# E3 ubiquitin-protein ligase TRIM38 (TRIM38), Homo sapiens

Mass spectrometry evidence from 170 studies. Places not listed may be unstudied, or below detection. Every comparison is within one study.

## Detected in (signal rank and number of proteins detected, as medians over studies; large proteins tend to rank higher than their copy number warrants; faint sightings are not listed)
- soleus muscle — rank 380 of 5800 (1 study)
- renal proximal tubular epithelial cells — rank 2600 of 7500 (1 study)
- renal proximal tubular epithelial cells (Homo sapiens with BK polyomavirus) — rank 2600 of 7500 (1 study)
- SCC61 cells — rank 1800 of 3300 (1 study)
- MDA-MB-468 cells — rank 2900 of 8800 (2 studies, 2800 to 3100)
- HFFF-TERT fibroblasts (Homo sapiens with human cytomegalovirus) — rank 2700 of 7300 (1 study)
- gingival fibroblasts (Homo sapiens with Human alphaherpesvirus 1) — rank 2300 of 5200 (1 study)
- SQ20B cells — rank 1900 of 3200 (1 study)
- GAMG cells — rank 2700 of 6600 (1 study)
- proximal tubular epithelial cells — rank 2700 of 6400 (1 study)
- JSQ-3 cells — rank 2000 of 3300 (1 study)
- Hs 578T cells — rank 2600 of 5500 (1 study)
- kidney — rank 2900 of 6400 (1 study)
- mesenchymal stem cells — rank 3000 of 7200 (2 studies, 2300 to 3800)
- OCI-AML3 cells — rank 2400 of 4300 (1 study)
- colorectal tumor — rank 3700 of 10000 (1 study)
- pericytes — rank 3000 of 6500 (1 study)
- KURAMOCHI cells — rank 2700 of 5100 (1 study)
- mesangial cells — rank 3100 of 6800 (1 study)
- induced hepatocytes — rank 2900 of 5900 (1 study)
- synovial membrane — rank 3200 of 7000 (1 study)
- peripheral blood mononuclear cells — rank 3100 of 6100 (4 studies, 2800 to 3500)
- kidney tubular epithelial cells — rank 3800 of 9200 (1 study)
- breast tumor — rank 2600 of 4100 (1 study)
- iPSC-derived macrophages — rank 3800 of 9100 (1 study)
- memory T cells — rank 3000 of 5500 (1 study)
- SEM cells — rank 3700 of 8100 (1 study)
- lung — rank 4100 of 9800 (2 studies, 3800 to 4300)
- dermal fibroblasts — rank 3500 of 7200 (2 studies, 3400 to 3600)
- pericytes (Homo sapiens with Human immunodeficiency virus 1 with Severe acute respiratory syndrome coronavirus 2) — rank 3300 of 6500 (1 study)
- SK-MEL-28 cells — rank 4300 of 11000 (1 study)
- microglia — rank 3500 of 7200 (1 study)
- iPSC-derived microglia — rank 3400 of 6700 (2 studies, 3300 to 3500)
- pericytes (Homo sapiens with Severe acute respiratory syndrome coronavirus 2) — rank 3400 of 6500 (1 study)
- urothelial cells — rank 3700 of 7500 (1 study)
- OVSAHO cells — rank 3000 of 5000 (1 study)
- urothelial cells (Homo sapiens with BK polyomavirus) — rank 3700 of 7500 (1 study)
- THP-1 cells — rank 3600 of 7100 (1 study)
- OCI-AML2 cells — rank 2900 of 4400 (1 study)
- A-498 cells — rank 3700 of 7400 (1 study)
- NIH:OVCAR-3 cells — rank 3000 of 4900 (1 study)
- LM2 cells — rank 3700 of 7400 (1 study)
- naive T cells — rank 3200 of 5400 (1 study)
- coronary artery smooth muscle cells — rank 2800 of 4000 (1 study)
- acute myeloid leukemia cells — rank 2900 of 4300 (1 study)
- skin organoid epidermis — rank 3800 of 7100 (1 study)
- CD4+CCR6+ T cells — rank 3200 of 5000 (1 study)
- blood neutrophils — rank 3000 of 4500 (2 studies, 2800 to 3300)
- T cells — rank 3300 of 5300 (2 studies, 3200 to 3500)
- MRC-5 cells (Homo sapiens with Simian adenovirus Y25 with Severe acute respiratory syndrome coronavirus 2) — rank 3600 of 5900 (1 study)
- kidney tubulointerstitium — rank 3800 of 6800 (1 study)
- EGI-1 cells — rank 3600 of 5800 (1 study)
- CD4+ T cells — rank 4100 of 7700 (2 studies, 3800 to 4500)
- lentoid bodies — rank 4400 of 8700 (1 study)
- synovial fibroblasts — rank 3600 of 6000 (1 study)
- MRC-5 cells — rank 3600 of 5900 (1 study)
- CD34+ hematopoietic stem/progenitor cells — rank 3900 of 7000 (1 study)
- HT-1080 cells — rank 4400 of 8500 (2 studies, 3800 to 5000)
- monocyte-derived macrophages — rank 3600 of 5800 (3 studies, 3200 to 3700)
- OCI-Ly1 cells — rank 4300 of 7900 (1 study)
- bone marrow mesenchymal stromal cells — rank 3700 of 5800 (1 study)
- tonsil — rank 3400 of 5000 (1 study)
- esophagus — rank 3800 of 6000 (1 study)
- PC-3 cells — rank 3900 of 6500 (2 studies, 2200 to 5700)
- MD55A3 cells — rank 4300 of 7700 (1 study)
- mobilized peripheral blood CD34+ cells — rank 4500 of 8300 (1 study)
- organotypic epidermis — rank 4100 of 6700 (1 study)
- articular chondrocytes — rank 4300 of 7200 (1 study)
- MV4-11 cells — rank 4600 of 8400 (2 studies, 3500 to 5700)
- leukemic stem/progenitor cells — rank 4500 of 7800 (1 study)
- MDA-MB-231 cells — rank 4500 of 7700 (7 studies, 1900 to 5000)
- fibroblasts — rank 4400 of 7300 (1 study)
- thoracic aorta — rank 4200 of 6800 (1 study)
- fibroblasts (Homo sapiens with Murine respirovirus) — rank 4400 of 7300 (1 study)
- U1 cells (Homo sapiens with Human immunodeficiency virus 1) — rank 4100 of 6400 (1 study)
- pancreatic tumor — rank 4700 of 8200 (2 studies, 4500 to 4900)
- valve interstitial cells — rank 4500 of 7600 (1 study)
- TIG-3 cells — rank 4300 of 6700 (1 study)
- HUVEC — rank 4300 of 6500 (1 study)
- skin tumor — rank 4300 of 6500 (1 study)
- dermal microvascular endothelial cells — rank 4300 of 6500 (1 study)
- Ramos cells — rank 4400 of 6700 (2 studies, 4200 to 4600)
- HUVEC-CS cells — rank 4100 of 5900 (1 study)
- BT-20 cells — rank 4800 of 8100 (1 study)
- AML cells — rank 4400 of 6600 (1 study)
- cholangiocytes — rank 4700 of 7500 (1 study)
- intestinal organoid monolayers (Homo sapiens with microbial community) — rank 4300 of 6300 (1 study)
- MM.1S cells — rank 5000 of 8300 (1 study)
- midbrain organoids — rank 4300 of 6300 (1 study)
- tumor — rank 4300 of 6200 (1 study)
- lymphoma cell lines — rank 5200 of 9100 (1 study)
- HaCaT cells (Homo sapiens with Human alphaherpesvirus 1) — rank 4500 of 6600 (1 study)
- 1321N1 cells — rank 5700 of 11000 (1 study)
- osteoblasts — rank 4600 of 7100 (1 study)
- EBC-1 cells — rank 4600 of 7100 (1 study)
- MFM223 and MDA-MB-231 cells — rank 4600 of 6900 (1 study)
- THP-1 macrophages — rank 4600 of 7100 (1 study)
- Jurkat cells — rank 4800 of 7600 (2 studies, 4400 to 5200)
- SW1990 cells — rank 4600 of 7000 (1 study)
- H441 cells — rank 4900 of 7700 (2 studies, 4500 to 5200)
- ovarian tumor — rank 4800 of 7300 (3 studies, 4200 to 4900)
- T-ALL cells — rank 4800 of 7500 (1 study)
- LS180 cells — rank 5800 of 11000 (1 study)
- Calu-3 cells (Homo sapiens with Severe acute respiratory syndrome coronavirus 2) — rank 4900 of 7500 (2 studies, 4500 to 5200)
- THP-1 macrophages (Homo sapiens with Vaccinia virus) — rank 4800 of 7200 (1 study)
- JJN-3 cells — rank 5200 of 8400 (1 study)
- bone marrow mesenchymal stem cells — rank 4800 of 7100 (1 study)
- HT-29 cells — rank 5200 of 8300 (2 studies, 3900 to 6400)
- K562 cells — rank 5000 of 7700 (6 studies, 4300 to 5500)
- NALM-6 cells — rank 5200 of 8100 (1 study)
- WM239A cells — rank 4900 of 7200 (1 study)
- HMC3 cells — rank 5200 of 8200 (1 study)
- N/TERT-1 keratinocytes — rank 4800 of 6900 (1 study)
- prostate cancer organoids — rank 4900 of 7100 (1 study)
- NCI-H929 cells — rank 5400 of 8500 (1 study)
- RC-K8 cells — rank 5300 of 7800 (1 study)
- LP-1 cells — rank 5400 of 8100 (1 study)
- endothelial colony forming cells — rank 5500 of 8300 (1 study)
- A549 cells — rank 5500 of 8100 (2 studies, 4700 to 6300)
- cardiac endothelial cells — rank 5600 of 8400 (1 study)
- head and neck squamous cell carcinoma tumor — rank 5900 of 9200 (1 study)
- OPM-2 cells — rank 5600 of 8100 (1 study)
- HEK293 cells — rank 6100 of 9200 (3 studies, 6100 to 6500)
- HCT116 cells — rank 6100 of 8700 (3 studies, 4600 to 6200)
- Huh7 cells — rank 6800 of 11000 (1 study)

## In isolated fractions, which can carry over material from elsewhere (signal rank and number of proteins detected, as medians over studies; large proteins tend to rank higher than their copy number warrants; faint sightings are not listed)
- PC-3 cells, extracellular vesicles — rank 440 of 3600 (1 study)
- LNCaP cells, extracellular vesicles — rank 640 of 3800 (1 study)

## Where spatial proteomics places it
- cytosol — NCI-H2009 cells, SGBS adipocytes, SGBS preadipocytes, A549 cells
- nucleus (UniProt gives cytoplasm) — U2OS cells
- nucleosol (UniProt gives cytoplasm) — HCC827 cells

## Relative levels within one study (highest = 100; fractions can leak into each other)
- kidney cancer cell lines 100, autonomic ganglia cancer cell lines 77, haematopoietic and lymphoid cancer cell lines 76, ovary cancer cell lines 73, down to prostate cancer cell lines 34
- HCC1187 cells 100, HCC70 cells 86, HCC1937 cells 73, HCC1569 cells 72, down to BT-549 cells 33
- SUM149PT cells 100, BT-20 cells 92, HCC38 cells 88, MDA-MB-157 cells 83, down to HCC1419 cells 38
- MDA-MB-468 cells 100, MDA-MB-231 cells 100, HCC1937 cells 71, HCC2157 cells 54, down to SUM185PE cells 42
- RKO cells 100, HT-29 cells 54, induced pluripotent stem cells 11
- MN-60 cells 100, MHH-CALL-4 cells 93, SUP-B15 cells 93, NALL-1 cells 90, down to TANOUE cells 34

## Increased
- human A549 lung epithelial cells carrying an ISG15-promoter Renilla reporter (AIR cells); IFN-beta deltaS13 10x vs mock: 3.3x (n=3)
- human Calu-3 lung adenocarcinoma cells; ancestral SARS-CoV-2 (3 days) vs UV-inactivated ancestral virus: 1.4x (n=3)
- human Calu-3 lung adenocarcinoma cells; ancestral SARS-CoV-2 (3 days) vs not infected: 1.4x (n=3)
- primary human CD4 T cells; 100 U interferon-beta vs vehicle at time point 7: 1.8x (n=4)
- primary human CD4 T cells; 1000 U interferon-beta vs vehicle at time point 7: 1.6x (n=4)
- cultured human cells; FBL knockdown vs scrambled control, 48 h: 1.3x (n=3)
- cultured human cells; FBL knockdown vs scrambled control, 96 h: 1.4x (n=3)
- human gingival fibroblasts cultured in vitro; HSV-1 infection 36 h vs 0 h: 1.5x (n=3)
- human gingival fibroblasts cultured in vitro; HSV-1 infection 48 h vs 0 h: 1.6x (n=3)
- human gingival fibroblasts cultured in vitro; HSV-1 infection 72 h vs 0 h: 1.6x (n=3)
- human HFF-1 foreskin fibroblasts; HCMV infection (48 h) vs mock, in ZAP knockout cells: 1.6x (n=4)
- human HFFF-TERT fibroblasts; MG132 (from 2 h after infection) vs no MG132, in vaccinia virus infection at 12 h: 1.5x (n=3)
- human HT-1080 cells; PSTK knockout vs wild type: 1.6x (n=5)
- NP-40-insoluble fraction of human IMR90 lung fibroblasts; replicative senescent vs proliferative: 1.6x (n=4)
- proliferative early-passage human IMR90 lung fibroblasts; Inflachromene (5 days) vs untreated: 1.7x (n=3)
- proliferative early-passage human IMR90 lung fibroblasts; serum starvation (0.01% FBS, 1 day) vs complete medium: 1.8x (n=3)
- induced hepatocytes differentiated from human iPSCs in culture vs human induced pluripotent stem cells; induced hepatocytes vs iPSCs, both control: quantified only in iHep control (n=5)
- human Jurkat T cells; activation for 18 h vs unstimulated: 1.5x (n=3)
- human K562 cells with SNORD91A gene inactivated; PMA vs untreated, in SNORD91A-inactivated cells: 1.6x (n=4)
- human MCF-7 breast cancer cells FACS-sorted from 3D spheroids; co-culture with neural progenitor cells vs spheroids alone: 1.3x (n=4)
- human MDA-MB-231 breast cancer cells; palbociclib (7 days) vs DMSO, in serum-containing medium: 1.5x (n=2)
- human MDA-MB-231 breast cancer cells; palbociclib (7 days) vs DMSO, serum-free medium for the last 24 h: 1.4x (n=3)
- human MOLM-14 acute myeloid leukemia cells; 100 nM crenolanib vs DMSO control: 1.4x (n=3)
- human MOLM-14 acute myeloid leukemia cells; crenolanib plus HPI-1 combination vs DMSO control: 1.4x (n=3)
- human primary myoblasts from quadriceps muscle; Zika virus Pf13 (48 h) vs mock-infected: quantified only in Pf13 48 h (n=3)
- primary human myotubes differentiated in culture from skeletal muscle myoblasts in serum-free medium; IGF1 supplementation vs none, day 5 of differentiation: 1.6x (n=4)
- primary human myotubes differentiated in culture from skeletal muscle myoblasts in serum-free medium; IGF1 supplementation vs none, day 8 of differentiation: 1.7x (n=4)
- primary human myotubes differentiated in culture from skeletal muscle myoblasts in serum-free medium; IGF1 supplementation vs none, day 9 of differentiation: 1.9x (n=4)
- primary human myotubes differentiated in culture from skeletal muscle myoblasts in serum-free medium; IGF1 supplementation vs none, day 10 of differentiation: 4.2x (n=4)
- human NCI-H1944 lung adenocarcinoma cells; IFN-γ (24 h) vs no IFN-γ, both with negative control siRNA: 1.4x (n=3)
- human NCI-H1944 lung adenocarcinoma cells; IFN-γ (48 h) vs no IFN-γ, both with negative control siRNA: 1.4x (n=3)
- human NCI-H1944 lung adenocarcinoma cells; IFN-γ (24 h) vs no IFN-γ, both with PTP4A1 siRNA: 1.4x (n=3)
- human NCI-H1944 lung adenocarcinoma cells; IFN-γ (48 h) vs no IFN-γ, both with PTP4A1 siRNA: 1.5x (n=3)
- human RPE1 cells arrested in G1 with palbociclib; palbociclib 6 days vs 2 days: 1.5x (n=3)
- human SNU-C5 colorectal cancer cells; IFNγ priming vs no priming, both infected with EPEC-0 for 2 h: 1.6x (n=2)
- PMA-differentiated human THP-1 macrophages; heat-inactivated MVA (12 h) vs mock-infected (12 h): 1.7x (n=2)
- PMA-differentiated human THP-1 macrophages vs human THP-1 cells; PMA-differentiated M0 macrophages vs undifferentiated THP-1 monocytes: 1.7x (n=3)
- human naive pluripotent stem cells differentiated in 2D culture toward trophectoderm; 2% DMSO vs N2B27 medium without DMSO: 1.8x
- human U251 glioblastoma cells under continuous temozolomide treatment; temozolomide for 6 days vs untreated: 1.6x (n=5)
- chromatin fraction of human U2OS cells; H2O2 (20 min) vs untreated: 1.6x (n=4)
- chromatin fraction of human U2OS cells; H2O2 (60 min) vs untreated: 1.6x (n=4)
- human U937 promonocytic cells; prostratin vs untreated: 1.3x (n=3)
- human U937 promonocytic cells; DON plus prostratin vs untreated: 1.5x (n=3)

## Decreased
- human 22Rv1 prostate cancer cells vs human RWPE-1 benign prostate epithelial cells; 22Rv1 prostate cancer cells vs benign RWPE-1 cells, both in MEM: quantified only in RWPE-1 MEM (n=3)
- primary B cells isolated from human peripheral blood and cultured; EBV infection (4 days) vs uninfected: 1.5x (n=3)
- primary B cells isolated from human peripheral blood and cultured; EBV infection (7 days) vs uninfected: 1.4x (n=3)
- primary B cells isolated from human peripheral blood and cultured; EBV infection (14 days) vs uninfected: 1.4x (n=3)
- primary B cells isolated from human peripheral blood and cultured; EBV infection (28 days) vs uninfected: 1.6x (n=3)
- human HCT116 colorectal cancer cells; BRG1 knockout after 8 months vs early time point: 1.8x (n=2)
- human HEK293 cells; MFN2-FLAG re-expression vs MFN2 knockout: 1.6x (n=5)
- human induced pluripotent stem cells 201B7 vs human dermal fibroblasts HDF1388 in culture; iPSC 201B7 vs parental dermal fibroblasts: quantified only in Fibroblasts (n=3)
- human K562 chronic myeloid leukemia cells and their imatinib-resistant derivative ImR; imatinib-resistant ImR vs parental K562, both drug-free: 1.6x (n=4)
- human LNCaP prostate cancer cells vs human RWPE-1 benign prostate epithelial cells; LNCaP prostate cancer cells vs benign RWPE-1 cells, both in MEM: quantified only in RWPE-1 MEM (n=3)
- extracellular vesicles secreted by human MOLM-14 acute myeloid leukemia cells; 100 nM crenolanib vs DMSO control: 1.7x (n=3)
- extracellular vesicles secreted by human MOLM-14 acute myeloid leukemia cells; 10 nM crenolanib plus 50 nM HPI-1 vs DMSO control: 1.6x (n=3)
- primary human myotubes differentiated in culture from skeletal muscle myoblasts in serum-free medium; day 10 vs day 1 of differentiation, without IGF1: 2.4x (n=4)
- human RWPE-1 benign prostate epithelial cells; KSFM vs MEM culture medium in RWPE-1 cells: 2x (n=3)
- human UM-Chor1 chordoma cells expressing Cas9; TBXT-inhibiting DARPin D4 vs control DARPin E3_5, both with non-targeting sgRNA: 1.6x (n=3)

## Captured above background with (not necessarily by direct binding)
- tagged-bait pull-downs from human Flp-In T-REx 293 cells; ADAR1 p150 EAA mutant bait vs GFP control bait, no interferon: quantified only in p150 EAA untreated (n=3)
- tagged-bait pull-downs from human Flp-In T-REx 293 cells; ADAR1 p150 EAA mutant bait vs GFP control bait, interferon treated: quantified only in p150 EAA IFN (n=3)

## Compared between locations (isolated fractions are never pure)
- cortical brain tissue of healthy adult humans; isolated cerebral vessels vs bulk cortical tissue: 3.6x lower (n=4)
- Homo sapiens; KURAMOCHI vs CAOV3 cells: 1.7x higher (n=6)
- Homo sapiens; RKO cells vs iPSCs: 9.1x higher (n=3)

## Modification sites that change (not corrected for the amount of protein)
- S70 phosphorylation (O00635): human BL-2 Burkitt lymphoma cells; 30 min anti-IgM stimulation vs unstimulated, both with DMSO solvent: 3.3x higher (n=2)